**Protein inventory of human HepAD38 hepatoma cells grown in SILAC medium [1-438 of 4389]**

HepAD38 is a HepG2-derived human hepatoma line carrying an integrated hepatitis B virus genome under tetracycline control, so viral replication starts when tetracycline is withdrawn. The cells were metabolically labelled with light, medium or heavy lysine and arginine, lysed whole in SDS buffer, and the labelled cultures, with and without HBV expression, were mixed in equal amounts. The ranking reflects the combined signal of these pooled cultures.

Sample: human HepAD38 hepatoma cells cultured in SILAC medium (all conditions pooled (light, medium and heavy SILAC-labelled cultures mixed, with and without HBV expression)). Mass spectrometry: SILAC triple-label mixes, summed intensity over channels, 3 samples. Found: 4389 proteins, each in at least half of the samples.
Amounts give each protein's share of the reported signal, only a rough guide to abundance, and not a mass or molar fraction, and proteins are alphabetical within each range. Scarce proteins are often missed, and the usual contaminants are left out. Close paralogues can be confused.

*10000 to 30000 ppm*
ACTG1/ACTB; ATP5F1B; ENO1; FASN; H4C1; HSPA5; HSPD1; P4HB.

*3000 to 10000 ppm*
ACTN4; ALDOA; ANXA5; ATP5F1A; CALR; CLTC; DHRS2; EEF1A1/EEF1A1P5/EEF1A2; EEF2; FLNA; FLNB; GAPDH; GLUD1/GLUD2; HADHA; HNRNPA1/HNRNPA1L2; HNRNPA2B1.
HNRNPK; HNRNPU; HSP90AA1; HSP90AB1; HSP90B1; HSPA8; HSPA9; IDH1; KRT18; KRT8; LDHA; LMNA; LRPPRC; NCL; NPM1; PDIA3.
PDIA4; PDIA6; PGAM1; PGK1; PKM; PPIA; SPTAN1; SPTBN1; TKT; TPI1; UGDH; VCP; XRCC6.

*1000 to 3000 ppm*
AARS1; ABAT; ACADVL; ACO2; ACOX1; ACTN1; AHCY; AKR1C3; ALDH18A1; ALDH1A1; ALDH1B1; ALDH2; ALDH4A1; ALDOC; ANXA4; ANXA6; ARHGDIA; ATIC; ATP1A1.
BSG; C1QBP; CALM3/CALM2/CALM1; CANX; CAT; CCT2; CCT3; CCT4; CCT5; CCT6A; CCT7; CCT8; CES1; CFL1; CKAP4; CKB; CLIC1; COPA; CS.
CSE1L; CTSD; CYB5B; CYB5R3; DDOST; DHX9; DSP; DYNC1H1; EEF1G; EIF4A1; EIF4A3; EIF5A/EIF5A2/EIF5AL1; EML4; EPRS1; ERO1A; ETFA; FABP1; G6PD; GANAB.
GARS1; GDI2; GOT1; GPI; H3C1/H3C15/H3-4/…; HADHB; HDLBP; HMGB1/HMGB1P1; HNRNPA3; HNRNPD; HNRNPL; HNRNPM; HNRNPR; HSD17B4; HSPA1B/HSPA1A; HSPA4; HSPE1; HYOU1; IGF2BP1.
ILF2; ILF3; IPO5; KPNB1; KRT19; LAP3; LMAN1; LMNB1; MATR3; MDH1; MDH2; MTHFD1; MYH10; MYH9; NQO1; PAICS; PARK7; PCK2; PEBP1.
PFN1; PGD; PHB2; PLEC; POR; PPIB; PRDX1; PRDX2; PRDX6; PRKCSH; PRKDC; PRPF8; PSAT1; PSME1; PSME2; PTBP1; PYCR1; RACK1; RAN.
RPL3; RPL4; RPL6; RPL7; RPLP0/RPLP0P6; RPN1; RPN2; RPS14; RPS2; RPS3; RPS7; RPSA; RRBP1; SFPQ; SLC3A2; SND1; SNRNP200; SOD2; SSB.
STIP1; TCP1; TKFC; TLN1; TRAP1; TUBB; TUFM; TXNDC5; UBA1; UBA52/RPS27A/UBB/…; UGGT1; UQCRC1; VDAC1; VIL1; WDR1; XRCC5; YWHAB; YWHAE; YWHAG.
YWHAQ; YWHAZ.

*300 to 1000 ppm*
ACAA2; ACADSB; ACAT1; ACAT2; ACLY; ACP1; ACSL4; ACTR3; ACY1; ADH5.
AGMAT; AHSA1; AIFM1; AK2; AK3; AK4; AKR1A1; ANPEP; APEX1; APMAP.
ARF1/ARF3; ATP2A2; ATP5F1C; ATP5PO; C3; CALU; CAND1; CAP1; CCAR2; CMPK1.
CNP; COPB1; COPB2; COPG1; COX5A; CRYZ; CTSB; CYB5A; CYCS; DARS1.
DDB1; DDX17; DDX39B; DHX15; DPP3; DPYSL2; ECH1; ECHS1; EEF1B2; EEF1D.
EFTUD2; EIF3A; EIF3B; EIF6; ENO2; EPHX1; EPPK1; ERP29; ETFB; FBL.
FDXR; FH; FUS; GAA; GCN1; GFPT1; GOT2; GSR; GSTO1; H1-0.
H1-2; H2AZ2/H2AZ1; HM13; HNRNPC; HNRNPDL; HNRNPF; HSD17B10; HSPH1; IARS1; IDH2.
IGF2BP2; IGF2BP3; IMMT; IQGAP1; IQGAP2; KARS1; KHDRBS1; KHSRP; KTN1; LMAN2.
LMNB2; LONP1; LRRC59; MAPK1; MARS1; MOGS; MPST; MT-CO2; MTCH2; MTTP.
NARS1; NDRG1; NDUFS1; NHERF1; NIPSNAP1; NME1; NME2/NME2P1; NONO; NOP56; NOP58.
NPEPPS; NUDC; NUP93; OLA1; P4HA1; PA2G4; PARP1; PC; PCBP1; PCMT1.
PCNA; PCYOX1; PDHA1; PDHB; PGM1; PGRMC1; PHB1; PHGDH; PLIN2; PLIN3.
PLOD2; PPA1; PPP2R1A; PRDX3; PRDX4; PRDX5; PRMT5; PSMA1; PSMA2; PSMA5.
PSMA7; PSMB1; PSMC1; PSMC2; PSMC3; PSMC4; PSMC5; PSMC6; PSMD1; PSMD11.
PSMD2; PSMD3; PYGB; QARS1; RAB7A; RARS1; ROCK2; RPL10; RPL10A; RPL11.
RPL13; RPL15; RPL17; RPL18; RPL19; RPL23A; RPL27; RPL31; RPL5; RPL7A.
RPLP2; RPS12; RPS13; RPS16; RPS17; RPS18; RPS19; RPS24; RPS25; RPS3A.
RPS4X; RPS6; RPS6KA3; RPS8; RPS9; RSL1D1; RUVBL1; SARS1; SDHA; SEC23A.
SEC31A; SERPINH1; SF3B1; SF3B3; SHMT2; SLC25A13; SLC25A3; SRP14; SRSF1; SSRP1.
ST13/ST13P5/ST13P4; STOM; STOML2; SUB1; SULT1A4/SULT1A3; SULT2A1; SUPT16H; SURF4; SYNCRIP; TALDO1.
TMED10; TPR; TRIM28; TSN; TST; TXN; TXNRD1; U2AF2; UBA2; UBE2N.
UGP2; UQCRC2; USO1; USP7; UTRN; VARS1; VAT1; VCL; VDAC2; XPO1.
YBX1.

Endoplasmic reticulum chaperones and folding enzymes rank high, including BiP, endoplasmin, calreticulin and several protein disulfide-isomerases, in line with the secretory activity of liver-derived cells. Glycolytic enzymes, fatty acid synthase and the simple-epithelium keratins 8 and 18 are also prominent, as expected for a hepatoma line. Because the pool mixes cultures with and without viral gene expression, it describes the line as a whole and not either state alone.